Arabidopsis thaliana At5g11330 – FAD-binding domain-containing protein

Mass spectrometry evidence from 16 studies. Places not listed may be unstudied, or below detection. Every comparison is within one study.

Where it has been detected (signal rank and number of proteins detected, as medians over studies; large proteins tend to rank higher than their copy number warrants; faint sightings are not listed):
- cell suspension culture: #1400 of 4800 (1 study)
- leaf epidermis: #1500 of 3700 (1 study)
- leaf: #1500 of 3200 (2 studies, 1200 to 1900)
- leaf epidermis (Arabidopsis thaliana with Fusarium graminearum): #1700 of 3600 (1 study)
- seedling: #2300 of 4700 (3 studies, 2300 to 2900)
- rosette: #2300 of 4000 (2 studies, 1700 to 2800)
- shoot: #2900 of 6000 (3 studies, 280 to 3500)
- whole plant: #4500 of 8400 (2 studies, 2200 to 6800)
- root: #4800 of 7300 (2 studies, 4600 to 5000)

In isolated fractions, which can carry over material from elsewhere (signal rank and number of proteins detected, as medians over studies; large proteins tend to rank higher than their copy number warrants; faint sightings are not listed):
- cell suspension culture, soluble fraction: #1000 of 6000 (1 study)

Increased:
- Cvi-0 vs Col-0, imbibed seeds, monosomal fraction [seeds of Arabidopsis thaliana accession Cvi-0 vs seeds of Arabidopsis thaliana accession Col-0]: 3.1x (n=3)
- Cvi-0 vs Col-0, imbibed seeds, polysomal fraction [seeds of Arabidopsis thaliana accession Cvi-0 vs seeds of Arabidopsis thaliana accession Col-0]: 4.4x (n=3)
- carbon starvation vs control with carbon, in atg5 knockout [Arabidopsis thaliana plants]: 2x (n=4)
- carbon starvation vs control with carbon, in atg7 knockout [Arabidopsis thaliana plants]: 1.8x (n=4)
- carbon starvation vs control with carbon, in atg8 nine-gene mutant [Arabidopsis thaliana plants]: 4.5x (n=4)

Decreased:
- proUBQ10::sfGFP-MfnG (OMY-producing) vs wild type [shoots of 14-day-old Arabidopsis thaliana seedlings grown on MS Gelzan plates]: 1.8x (n=3)
- nitrogen starvation vs control with nitrogen [Arabidopsis thaliana Col-0 plants]: 1.7x (n=4)
- nitrogen starvation vs control with nitrogen, in atg5 knockout [Arabidopsis thaliana plants]: 1.5x (n=4)